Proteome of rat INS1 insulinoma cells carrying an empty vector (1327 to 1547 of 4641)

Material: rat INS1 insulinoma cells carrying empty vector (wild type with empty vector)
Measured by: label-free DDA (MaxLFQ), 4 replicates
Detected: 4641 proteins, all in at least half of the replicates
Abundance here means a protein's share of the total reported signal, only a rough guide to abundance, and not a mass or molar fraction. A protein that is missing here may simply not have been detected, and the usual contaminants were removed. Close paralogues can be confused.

1327. Capn2 | 86 ppm
1328. Cox7c | 86 ppm
1329. Sun1 | 86 ppm
1330. Spag9 | 85 ppm
1331. Sh3bp1 | 85 ppm
1332. Vav3 | 85 ppm
1333. Npm3 | 85 ppm
1334. Ubtf | 85 ppm
1335. Nufip2 | 85 ppm
1336. Emc1 | 85 ppm
1337. Gapvd1 | 85 ppm
1338. Erap1 | 85 ppm
1339. Ogfr | 85 ppm
1340. Sec61a1 | 85 ppm
1341. Sqstm1 | 84 ppm
1342. Napg | 84 ppm
1343. Trnt1 | 84 ppm
1344. Gtpbp4 | 84 ppm
1345. Nova2 | 84 ppm
1346. Sh3gl1 | 84 ppm
1347. Jpt1 | 84 ppm
1348. Arpc5 | 84 ppm
1349. Ik | 84 ppm
1350. Klc1 | 83 ppm
1351. Chdh | 83 ppm
1352. Ctbp1 | 83 ppm
1353. Cyrib | 83 ppm
1354. Cluh | 83 ppm
1355. Fam151a | 83 ppm
1356. Zfr | 83 ppm
1357. Arfgap1 | 83 ppm
1358. Dut | 83 ppm
1359. Bcam | 82 ppm
1360. Pcbp4 | 82 ppm
1361. Lin7c | 82 ppm
1362. Eif1ax | 82 ppm
1363. Rbm10 | 82 ppm
1364. Crkl | 82 ppm
1365. Fahd1 | 82 ppm
1366. Esd | 81 ppm
1367. Soat1 | 81 ppm
1368. Snrpc | 81 ppm
1369. Impdh1 | 81 ppm
1370. Cacna2d1 | 81 ppm
1371. Stx1a | 81 ppm
1372. Tceal6 | 80 ppm
1373. Map1s | 80 ppm
1374. Dnph1 | 80 ppm
1375. Gpd1l | 80 ppm
1376. Uqcrfs1 | 80 ppm
1377. Vps4b | 80 ppm
1378. Ube3c | 80 ppm
1379. Stx7 | 80 ppm
1380. Snap25 | 80 ppm
1381. Zmpste24 | 80 ppm
1382. Snw1 | 80 ppm
1383. Ap3d1 | 80 ppm
1384. Ddx47 | 80 ppm
1385. Kin | 80 ppm
1386. Blvra | 79 ppm
1387. Cul2 | 79 ppm
1388. Stmn2 | 79 ppm
1389. Dnajc13 | 79 ppm
1390. Csrp1 | 79 ppm
1391. Gng5 | 79 ppm
1392. Ybx3 | 79 ppm
1393. Scrib | 79 ppm
1394. Acbd3 | 78 ppm
1395. Pdxdc1 | 78 ppm
1396. Gnl3 | 78 ppm
1397. Nop16 | 78 ppm
1398. Ro60 | 78 ppm
1399. Prdx6 | 78 ppm
1400. Memo1 | 78 ppm
1401. A0A0G2K9P4 | 78 ppm
1402. Sap18 | 78 ppm
1403. Ceacam1 | 78 ppm
1404. Raver1 | 78 ppm
1405. Fxr1 | 78 ppm
1406. Rbm25l1 | 78 ppm
1407. Sar1b | 78 ppm
1408. Hm13 | 78 ppm
1409. Elapor1 | 77 ppm
1410. Fam98b | 77 ppm
1411. Atp1a3 | 77 ppm
1412. Stard10 | 77 ppm
1413. Akap8 | 77 ppm
1414. Ubl4a | 77 ppm
1415. Nup62 | 77 ppm
1416. Tbcd | 77 ppm
1417. Ddc | 77 ppm
1418. Ank3 | 77 ppm
1419. Nfu1 | 77 ppm
1420. Snrpb2 | 77 ppm
1421. Diaph1 | 77 ppm
1422. Htatip2 | 77 ppm
1423. Lrrc40 | 76 ppm
1424. Cdc42bpb | 76 ppm
1425. Luc7l3 | 76 ppm
1426. Naxe | 76 ppm
1427. Nup214 | 76 ppm
1428. Mcts1 | 76 ppm
1429. Nae1 | 76 ppm
1430. Pld3 | 76 ppm
1431. Eif2ak2 | 76 ppm
1432. Rpa1 | 76 ppm
1433. Rdx | 76 ppm
1434. Kpna6 | 76 ppm
1435. Ddx39a | 76 ppm
1436. Ythdf1 | 76 ppm
1437. Sec63 | 76 ppm
1438. Smarca4 | 76 ppm
1439. Mtdh | 75 ppm
1440. Purb | 75 ppm
1441. Tbl2 | 75 ppm
1442. Atl2 | 75 ppm
1443. Ppm1e | 75 ppm
1444. Dennd4c | 75 ppm
1445. Pfdn6 | 74 ppm
1446. Ncapg | 74 ppm
1447. Rnf114 | 74 ppm
1448. Glul | 74 ppm
1449. Golim4 | 74 ppm
1450. Mycbp | 74 ppm
1451. Map7 | 74 ppm
1452. Atl3 | 74 ppm
1453. Denr | 74 ppm
1454. Cux1 | 74 ppm
1455. Sf3a2 | 73 ppm
1456. Dlst | 73 ppm
1457. Septin11 | 73 ppm
1458. Uba3 | 73 ppm
1459. Ncln | 73 ppm
1460. Pcnp | 73 ppm
1461. Tm9sf4 | 73 ppm
1462. Cmbl | 73 ppm
1463. Eif2b2 | 73 ppm
1464. Dcps | 73 ppm
1465. Elac2 | 72 ppm
1466. Timm50 | 72 ppm
1467. Morf4l2 | 72 ppm
1468. Tnpo2 | 72 ppm
1469. Ppp6r1 | 72 ppm
1470. Tpm2 | 72 ppm
1471. Fbxo2 | 72 ppm
1472. Zfp207 | 71 ppm
1473. Lsm8 | 71 ppm
1474. Psmf1 | 71 ppm
1475. Cul4b | 71 ppm
1476. Ints3 | 71 ppm
1477. Nat10 | 71 ppm
1478. Snrpg | 71 ppm
1479. Ctbs | 71 ppm
1480. Nup50 | 71 ppm
1481. Ssr1 | 71 ppm
1482. Esrp1 | 71 ppm
1483. Nol6 | 71 ppm
1484. Smc1b | 71 ppm
1485. Ergic1 | 70 ppm
1486. Pdk3 | 70 ppm
1487. Trmt112 | 70 ppm
1488. Ccar2 | 70 ppm
1489. Uck2 | 70 ppm
1490. Idh3g | 70 ppm
1491. Hbs1l | 70 ppm
1492. Sqor | 70 ppm
1493. Pabpn1 | 70 ppm
1494. Tiprl | 70 ppm
1495. Lypla2 | 70 ppm
1496. Nit1 | 70 ppm
1497. Ctsb | 70 ppm
1498. Rap1gap | 70 ppm
1499. Srprb | 70 ppm
1500. Sf3b5 | 70 ppm
1501. Nucb1 | 70 ppm
1502. Pbdc1 | 70 ppm
1503. Lad1 | 69 ppm
1504. Snx12 | 69 ppm
1505. Timm13 | 69 ppm
1506. Ppp1r8 | 69 ppm
1507. Isoc1 | 69 ppm
1508. Sec61b | 69 ppm
1509. Abr | 69 ppm
1510. Smarce1 | 69 ppm
1511. Ugp2 | 69 ppm
1512. Nudcd2 | 69 ppm
1513. Rps27l | 69 ppm
1514. Ptma | 69 ppm
1515. Sun2 | 69 ppm
1516. Tsnax | 68 ppm
1517. Sec24c | 68 ppm
1518. Tmed2 | 68 ppm
1519. Lmo7 | 68 ppm
1520. Mrpl12 | 68 ppm
1521. Zc3h15 | 68 ppm
1522. Mbnl2 | 68 ppm
1523. Mccc2 | 68 ppm
1524. Kpna4 | 68 ppm
1525. Ndufs6 | 68 ppm
1526. Hint2 | 68 ppm
1527. Scfd1 | 68 ppm
1528. Ndufa13 | 68 ppm
1529. Pds5a | 68 ppm
1530. Apool | 68 ppm
1531. Vps13a | 67 ppm
1532. Epdr1 | 67 ppm
1533. Gcsh | 67 ppm
1534. Pcbd2 | 67 ppm
1535. Ckap4 | 67 ppm
1536. Hmox2 | 67 ppm
1537. Hypk | 66 ppm
1538. Scarb2 | 66 ppm
1539. Ncoa5 | 66 ppm
1540. Faah | 66 ppm
1541. Hgs | 66 ppm
1542. Ppp2r5d | 66 ppm
1543. Kif11 | 66 ppm
1544. Fkbp8 | 65 ppm
1545. Dync1li2 | 65 ppm
1546. Fabp3 | 65 ppm
1547. Sfr1 | 65 ppm